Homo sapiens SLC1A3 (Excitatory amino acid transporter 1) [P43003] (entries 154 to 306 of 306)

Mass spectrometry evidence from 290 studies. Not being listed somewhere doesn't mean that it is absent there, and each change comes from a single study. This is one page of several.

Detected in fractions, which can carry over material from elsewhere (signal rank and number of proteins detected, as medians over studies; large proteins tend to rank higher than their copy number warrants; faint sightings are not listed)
- hippocampus, extracellular vesicles; #210 of 870 (1 study)
- glioblastoma cells, mitochondria-associated membranes; #640 of 7500 (1 study)
- T128 cells, cell surface; #430 of 2800 (1 study)
- cerebral cortex, sarkosyl-insoluble fraction; #370 of 1800 (1 study)
- ARH-77 cells, cell surface; #440 of 2500 (1 study)
- PANC-1 cells, cell surface; #340 of 1400 (1 study)
- brain microvessels, microvessels; #370 of 1600 (1 study)
- HEK293T cells, lysosomes; #520 of 2600 (1 study)
- brain white matter, myelin; #710 of 4600 (1 study)
- HEK293T cells, extracellular vesicles; #840 of 3400 (2 studies, 580 to 1100)
- RPMI 8226 cells, cell surface; #860 of 3400 (1 study)
- hippocampus, lysis buffer extract; #1100 of 4300 (1 study)
- retina, lysis buffer extract; #1100 of 4400 (1 study)
- angular gyrus, sarkosyl-insoluble fraction; #1700 of 7500 (1 study)
- IMR-5 cells, plasma membrane; #1300 of 4500 (1 study)

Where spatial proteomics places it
- plasma membrane; HEK293 cells, SGBS adipocytes, iNeurons
- mitochondrion (UniProt gives cell membrane); NCI-H2009 cells

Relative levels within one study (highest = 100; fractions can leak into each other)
- bone cancer cell lines 100, central nervous system cancer cell lines 69, urinary tract cancer cells 58, esophagus cancer cell lines 56, down to autonomic ganglia cancer cell lines 9
- HCC1954 cells 100, HCC1937 cells 58, HCC1187 cells 50, BT-549 cells 42, down to MCF7 cells 13
- MDA-MB-157 cells 100, HCC1143 cells 51, CAL-51 cells 49, HCC1419 cells 32, down to MCF7 cells 20
- MDA-MB-468 cells 100, BT-549 cells 32, HCC1937 cells 28, HCC1599 cells 21, down to HCC2157 cells 12
- SEM cells cell surface 100, REH cells cell surface 47, TOM-1 cells cell surface 44, RS4;11 cells cell surface 38, down to SUP-B15 cells cell surface 14
- DND-41 cells 100, ALL-SIL cells 85, P12-ICHIKAWA cells 76, COG-LL-332h cells 76, down to RPMI-8402 cells 17
- spinal cord 100, cerebellar white matter 59, subplate 27, lateral ganglionic eminence 17
- HEK293T cells 100, CAL-33 cells 35
- adipocytes 100, white adipose tissue 32, stromal vascular fraction 32
- SNU-182 cells 100, HuH-6 cells 7, SNU-387 cells 5, PH5CH hepatocytes 3, down to HepG2 cells 2
- A431 cells 100, LPS141 cells 15, NCI-H2030 cells 9, SK-MEL-147 cells 7
- SNU-182 cells 100, Huh-6 cells 7, SNU-387 cells 5, PH5CH cells 3, down to HepG2 cells 2
- fractions of neural stem cells: nucleus 100, whole 55, cytosol 30
- fractions of HEK293T cells: REEP5-positive ER membrane vesicles 100, microsomes 58, whole 23

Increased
- adrenocortical tumour vs normal adrenal tissue, in adrenal gland tissue from children: 1.5× (n=32)
- cortical organoids (IDMA medium) vs undifferentiated iPSCs, in 10-week cortical organoids differentiated from human induced pluripotent stem cells vs human induced pluripotent stem cells (UCLiOO017-A-1 line): quantified only in IDMA organoid (n=3)
- cortical organoids (BrainPhys medium) vs undifferentiated iPSCs, in 10-week cortical organoids differentiated from human induced pluripotent stem cells vs human induced pluripotent stem cells (UCLiOO017-A-1 line): quantified only in BrainPhys organoid (n=3)
- 14 days of differentiation (PBS) vs undifferentiated, in human neural stem cells differentiated in culture for 14 days vs human neural stem cells in culture: 2.4× (n=3)
- rosiglitazone vs solvent control, in adipocytes differentiated in culture from stromal vascular fraction cells of human subcutaneous adipose tissue: 4× (n=7)
- Alzheimer's disease (Braak 4-6) vs non-demented controls (Braak 0-3), in frontal cortex tissue homogenates from human donors: 1.6× (n=30)
- chronic heat stress 39 °C for 1 day vs 37 °C, wild type, in human HEK293T cells: 1.9× (n=3)
- LYSET knockout vs wild type, in lysosomes purified from human HEK293T cells: 2.6× (n=3)
- induced hepatocytes vs iPSCs, both control, in induced hepatocytes differentiated from human iPSCs in culture vs human induced pluripotent stem cells: quantified only in iHep control (n=5)
- Ngn2-induced neurons (18 days) vs hiPSCs, in human hiPSC-derived Ngn2-induced neurons vs human hiPSCs: 34× (n=2)
- day 17 of differentiation vs day 0, in human induced pluripotent stem cells differentiated into keratinocytes in culture: 7.2× (n=5)
- day 28 of neuronal differentiation vs undifferentiated iPSCs, in human KOLF2.1J iPSCs differentiated into neurons in culture: 2.8× (n=5)
- day 11 of differentiation vs day 0 iPSCs, in human Ff-I01 iPSCs differentiated into hepatocyte-like cells in 2D culture: 3.5× (n=3)
- day 13 of differentiation vs day 0 iPSCs, in human Ff-I01 iPSCs differentiated into hepatocyte-like cells in 2D culture: 8.4× (n=3)
- day 17 of differentiation vs day 0 iPSCs, in human Ff-I01 iPSCs differentiated into hepatocyte-like cells in 2D culture: 6.6× (n=2)
- ATP6V1E1 knockdown vs non-targeting control, in lysosomes isolated by Lyso-IP from human K562 CRISPRi cells (total lysosomal extract): 1.5× (n=3)
- differentiation day 1 (24 h) vs proliferating myoblasts (day -1), in immortalized human KM155C25 skeletal muscle satellite cells: 1.5× (n=3)
- squamous cell carcinoma vs adenocarcinoma, in early-stage non-small cell lung cancer tumours: 1.9× (n=32)
- WEHI-092 (6 h) vs DMSO, in human MDA-MB-231 breast cancer cells: 3.4× (n=5)
- M1 polarization (LPS + IFN-gamma) vs M2 polarization (IL-4 + IL-13), in in vitro polarized macrophages derived from blood monocytes of healthy donors: 2.5× (n=3)
- extracellular ORF8 (48 h) vs mock, in human monocyte-derived M0 macrophages differentiated in culture with M-CSF: 1.5× (n=3)
- CAF-induced MDSC vs immature dendritic cells, in monocyte-derived myeloid cells from healthy human blood donors: quantified only in CAF-induced MDSC (n=3)
- 5 uM brequinar (7 days) vs DMSO, in human PaTu-8902 pancreatic cancer cells: 1.7× (n=3)
- rosiglitazone vs DMSO (8 days), in in vitro differentiated human SGBS adipocytes: 1.6× (n=3)
- CDS2 knockout vs control sgRNA, in human SK-MEL-2 melanoma cells: 1.7× (n=4)
- day 60 vs day 40, in intact dorsal forebrain-enriched telencephalic organoids grown from human H9 embryonic stem cells: 1.9× (n=3)
- reconditioning with whole blood vs decellularized, in tissue-engineered human veins: 1.8× (n=15)

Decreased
- 22Rv1 prostate cancer cells vs benign RWPE-1 cells, both in MEM, in human 22Rv1 prostate cancer cells vs human RWPE-1 benign prostate epithelial cells: quantified only in RWPE-1 MEM (n=3)
- triple-negative breast tumor vs matched adjacent non-tumor tissue, in surgically resected breast tissue from patients with triple-negative breast cancer: 2.2× (n=9)
- Torin vs DMSO, in cultured human cells (FamC set): 3× (n=4)
- cysteine vs untreated, in human cultured cells: 2.3× (n=3)
- doxycycline-induced EWSR1-FLI1 knockdown vs untreated, in human EW-1 Ewing sarcoma cells with doxycycline-inducible EWSR1-FLI1 shRNA: 2.3× (n=3)
- non-peripartum cardiomyopathy vs healthy donors, in left ventricular myocardium of adult women: 2.1× (n=4)
- KRAS G12D vs wild-type KRAS expression, in human HEK293 Flp-In T-REx cells with tetracycline-induced KRAS-APEX2 fusion: 1.8× (n=3)
- KRAS G13D vs wild-type KRAS expression, in human HEK293 Flp-In T-REx cells with tetracycline-induced KRAS-APEX2 fusion: 1.7× (n=3)
- COX6B1 knockout vs wild type, in human HEK293 cells: 2.5× (n=3)
- ATP5F1B knockout vs wild type, in human HEK293 cells: 3.5× (n=3)
- SDHA knockout vs control, in human HEK293 cells: 3× (n=3)
- ATPAF1, ATPAF2 and FMC1 triple knockout vs wild type, in mitoplasts from human HEK293 cells: 1.6× (n=2)
- chronic heat stress 39 °C for 4 days vs 37 °C, Hsp90α knockout, in human HEK293T cells: 1.9× (n=3)
- chronic heat stress 39 °C for 1 day vs 37 °C, Hsp90β knockout, in human HEK293T cells: 1.9× (n=3)
- chronic heat stress 39 °C for 4 days vs 37 °C, Hsp90β knockout, in human HEK293T cells: 2.8× (n=3)
- DMAC1 knockout vs wild type, in human HEK293T cells: 1.7× (n=3)
- NDUFA8 knockout vs wild type, in human HEK293T cells: 2.1× (n=3)
- NDUFAF1 knockout vs wild type, in human HEK293T cells: 1.7× (n=3)
- NDUFAF4 knockout vs wild type, in human HEK293T cells: 2.7× (n=3); this study has 3 more such comparisons
- MARCHF6 knockout vs non-targeting control, in human HEK293T cells: 1.5× (n=3)
- NCGC-6782 (1 µM, 24 h) vs DMSO, in human HT-1080 cells: 3× (n=4)
- PHD2 and GSTP1 double knockout vs control, in human HT29 colorectal cancer cells: 3.4× (n=3)
- Zika virus infection vs mock, in empty-vector control cells, in human Huh7.5 hepatoma cells transduced with lentivirus: 4.4× (n=4)
- dengue virus 2 infection vs mock, in empty-vector control cells, in human Huh7.5 hepatoma cells transduced with lentivirus: 5.7× (n=5)
- day 1 vs day 0 of neuronal differentiation, in H9 human embryonic stem cells differentiating into induced neurons by NGN2 induction: 2.8× (n=2)
- day 2 vs day 0 of neuronal differentiation, in H9 human embryonic stem cells differentiating into induced neurons by NGN2 induction: 8.2× (n=2)
- day 4 vs day 0 of neuronal differentiation, in H9 human embryonic stem cells differentiating into induced neurons by NGN2 induction: 18× (n=2)
- day 6 vs day 0 of neuronal differentiation, in H9 human embryonic stem cells differentiating into induced neurons by NGN2 induction: 21× (n=2); this study has 3 more such comparisons
- day 7 of neuronal induction vs undifferentiated iPSCs, in human iPSC-derived cells carrying doxycycline-inducible NGN2, cultured feeder-free: quantified only in iPSC (n=3)
- day 14 of neuronal induction vs undifferentiated iPSCs, in human iPSC-derived cells carrying doxycycline-inducible NGN2, cultured feeder-free: 3.5× (n=3)
- iPSC 201B7 vs parental dermal fibroblasts, in human induced pluripotent stem cells 201B7 vs human dermal fibroblasts HDF1388 in culture: 6.7× (n=3)
- day 4 of differentiation vs day 0 iPSCs, in human Ff-I01 iPSCs differentiated into hepatocyte-like cells in 2D culture: 5.4× (n=2)
- day 7 of differentiation vs day 0 iPSCs, in human Ff-I01 iPSCs differentiated into hepatocyte-like cells in 2D culture: 2.1× (n=3)
- erdafitinib-resistant vs parental, in human JMSU1 bladder cancer cells: 2× (n=3)
- differentiation day 3 (72 h) vs proliferating myoblasts (day -1), in immortalized human KM155C25 skeletal muscle satellite cells: 1.9× (n=3)
- differentiation day 4 (96 h) vs proliferating myoblasts (day -1), in immortalized human KM155C25 skeletal muscle satellite cells: 2× (n=3)
- LNCaP prostate cancer cells vs benign RWPE-1 cells, both in MEM, in human LNCaP prostate cancer cells vs human RWPE-1 benign prostate epithelial cells: quantified only in RWPE-1 MEM (n=3)
- compound T (48 h) vs DMSO, in human LNCaP cells: 1.6× (n=3)
- day 15 of differentiation vs day 0, wild type, in human LUHMES cells differentiated towards neurons in culture: 35× (n=3)
- TR-57 (150 nM, 48 h) vs DMSO vehicle, in human MDA-MB-231 triple-negative breast cancer cells: 3.4× (n=11)
- YKL-06-102 (24 h) vs DMSO, in human MM.1S multiple myeloma cells: 1.3× (n=2)
- 100 nM crenolanib vs DMSO control, in extracellular vesicles secreted by human MOLM-14 acute myeloid leukemia cells: 3.1× (n=3)
- 10 nM crenolanib plus 50 nM HPI-1 vs DMSO control, in extracellular vesicles secreted by human MOLM-14 acute myeloid leukemia cells: 2.5× (n=3)
- interferon gamma (M1 polarisation) vs M-CSF-only control, in surface proteins of human monocyte-derived macrophages differentiated in culture from CD14+ blood monocytes: 4.6× (n=2)
- interleukin-4 (M2a polarisation) vs M-CSF-only control, in surface proteins of human monocyte-derived macrophages differentiated in culture from CD14+ blood monocytes: 2.5× (n=2)
- metformin vs no metformin, both with IFN-gamma, in human monocyte-derived macrophages: 1.9× (n=8)
- day 59 duct-like organoids vs day 13 pancreatic progenitors, in pancreatic cells differentiated in vitro from human embryonic stem cell line HUES8: 2.1× (n=3)
- 500 nM brequinar (24 h) vs DMSO, in human PaTu-8902 pancreatic cancer cells: 1.4× (n=3)
- 5 uM brequinar (24 h) vs DMSO, in human PaTu-8902 pancreatic cancer cells: 1.4× (n=3)
- PC3 prostate cancer cells vs benign RWPE-1 cells, both in MEM, in human PC3 prostate cancer cells vs human RWPE-1 benign prostate epithelial cells: quantified only in RWPE-1 MEM (n=3)
- compound T (48 h) vs DMSO, in human PC3 cells: 2.2× (n=3)
- KSFM vs MEM culture medium in RWPE-1 cells, in human RWPE-1 benign prostate epithelial cells: 1.9× (n=3)
- 10 µM TBBPA vs DMSO (4 days), in in vitro differentiated human SGBS adipocytes: 2.1× (n=4)
- 10 µM TBBPA vs DMSO (8 days), in in vitro differentiated human SGBS adipocytes: 1.6× (n=4)
- 10 µM TCBPA vs DMSO (8 days), in in vitro differentiated human SGBS adipocytes: 2× (n=4)
- hypoxia vs normoxia, both at pH 6.4, in human SW1222 colorectal cancer cells: 1.6× (n=3)
- acidic pH 6.4 vs pH 7.4, both in hypoxia, in human SW1222 colorectal cancer cells: 2.3× (n=3)
- MVA infection (12 h) vs mock-infected (12 h), in PMA-differentiated human THP-1 macrophages: 1.6× (n=2)
- MVA infection with cytosine arabinoside (12 h) vs mock-infected (12 h), in PMA-differentiated human THP-1 macrophages: 1.6× (n=2)
- 10 µM L41 (72 h) vs untreated, in human U251 glioblastoma cells: 1.7× (n=3)
- etoposide-resistant WERI-ETOR vs parental WERI-RB1, in human WERI-RB1 retinoblastoma cells: quantified only in WERI-RB1 (n=5)

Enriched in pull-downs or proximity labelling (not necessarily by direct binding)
- MyrPalm-BirA* with biotin vs non-targeted BirA*, in streptavidin pull-downs from sucrose-gradient fractions of human cells expressing MyrPalm-BirA* vs streptavidin pull-downs from sucrose-gradient fractions of human cells expressing BirA*: quantified only in MyrPalm plus biotin (n=2)
- PHB2-BirA*-Flag pull-down vs BirA*-Flag alone, in streptavidin pull-downs from human cultured cells expressing BirA*-Flag fusions: 3.2× (n=3)
- EZH2 pull-down vs IgG control, in anti-EZH2 pull-downs from human DIPG007 diffuse midline glioma cells vs anti-IgG control pull-downs from human DIPG007 diffuse midline glioma cells: 2.1× (n=3)
- ADAR1 p110 EAA mutant bait vs GFP control bait, no interferon, in tagged-bait pull-downs from human Flp-In T-REx 293 cells: quantified only in p110 EAA untreated (n=3)
- ADAR1 p110 EAA mutant bait vs GFP control bait, interferon treated, in tagged-bait pull-downs from human Flp-In T-REx 293 cells: quantified only in p110 EAA IFN (n=3)
- CD47 pull-down vs control vector, in anti-HA pull-downs from human glioblastoma cells: quantified only in CD47 full length (n=3)
- Kir2.1 wild-type BioID vs transmembrane control BioID, in BirA*-FLAG bait BioID streptavidin pull-downs from human Flp-In T-REx 293 cells: quantified only in Kir2.1 WT (n=3)
- wild-type GCase pull-down vs empty vector control, in anti-FLAG pull-downs from human Flp-In T-REx HEK293 cells inducibly expressing V5-FLAG-tagged GCase or empty vector: 15× (n=2)
- E326K GCase pull-down vs empty vector control, in anti-FLAG pull-downs from human Flp-In T-REx HEK293 cells inducibly expressing V5-FLAG-tagged GCase or empty vector: 17× (n=2)
- L444P GCase pull-down vs empty vector control, in anti-FLAG pull-downs from human Flp-In T-REx HEK293 cells inducibly expressing V5-FLAG-tagged GCase or empty vector: 14× (n=2)
- EGFP-MAST1 truncation mast27 pull-down vs EGFP alone, in GFP-Trap pull-downs from human HEK293 cells overexpressing EGFP-tagged constructs: quantified only in MAST1 trunc 27 (n=3)
- EGFP-MAST1 truncation mast116 pull-down vs EGFP alone, in GFP-Trap pull-downs from human HEK293 cells overexpressing EGFP-tagged constructs: quantified only in MAST1 trunc 116 (n=3)
- EGFP-MAST1 truncation mast168 pull-down vs EGFP alone, in GFP-Trap pull-downs from human HEK293 cells overexpressing EGFP-tagged constructs: quantified only in MAST1 trunc 168 (n=3)
- biotinylated glycoproteins vs non-biotinylated background, parental cells, in cell surface of human 293T cells: 740× (n=4)
- biotinylated glycoproteins vs non-biotinylated background, TECPR2 mutant cells, in cell surface of human 293T cells: 420× (n=4)
- surface-biotinylated capture vs control capture, hypoxia, in streptavidin pull-downs from patient-derived glioblastoma culture U3017MG: 27× (n=3)
- endocytosed biotinylated capture vs control capture, hypoxia, in streptavidin pull-downs from patient-derived glioblastoma culture U3017MG: 9.9× (n=3)
- NS2B BioID vs negative control, in BioID proximity-labelled proteins from human T-REx HEK293 cells: 11× (n=4)

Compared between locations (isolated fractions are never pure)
- primary adipocytes vs stromal vascular fraction, in Homo sapiens: 3.1× higher (n=7)
- isolated cerebral vessels vs bulk cortical tissue, in cortical brain tissue of healthy adult humans: 1.9× lower (n=4)
- cortical plate vs ventricular zone, in microdissected layers of human developing neocortex: 7.3× lower (n=4, technical repeats)
- yellow vs red HAVOC partition, in FFPE IDH-wild-type glioblastoma tissue sections: 2× lower (n=3)
- CD44-negative GLAST-negative oligodendrocyte-like cells vs CD44-positive GLAST-positive astrocyte-like cells, in sorted cells of the IDH1-mutant astrocytoma-derived line LGG275 after growth factor withdrawal: 7× lower (n=3)
- nucleus vs whole cell input, in human neural stem cells: 1.9× higher (n=4)
- nucleus vs cytosol, in human neural stem cells: 3.3× higher (n=4)
- hSYN1::dTomato+ neurons vs SOX2::EGFP+ progenitors at day 60, in Homo sapiens: 3.5× lower (n=3)
- hSYN1::dTomato+ neurons vs SOX2::EGFP+ progenitors at day 90, in Homo sapiens: 3.3× lower (n=3)
- hSYN1::dTomato+ neurons vs SOX2::EGFP+ progenitors at day 120, in Homo sapiens: 2.6× lower (n=3)
- spinal cord vs cerebral cortex, in formalin-fixed paraffin-embedded mid-gestation human fetal brain tissue (14-16 gestational weeks): quantified only in spinal cord (n=6)
- fibroblast-like synoviocytes vs mesenchymal stromal cells, in Homo sapiens: 6.3× higher (n=5)

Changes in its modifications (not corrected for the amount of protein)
- K520 ubiquitination (GlyGly-Lys) (P43003): SARS-CoV-2 infection (24 h) vs mock, in human A549-ACE2 cells: 1.8× higher (n=4)
- S512 phosphorylation (P43003): SARS-CoV-2 infection (24 h) vs mock, in human A549-ACE2 cells: 3.7× lower (n=3)
- S512 phosphorylation (P43003): 2 µM rosiglitazone vs solvent control, in differentiated human SGBS adipocytes at day 12: 1.9× lower (n=4)
- S512 phosphorylation (P43003): 10 µM L41 (72 h) vs untreated, in human U251 glioblastoma cells: 1.9× lower (n=4)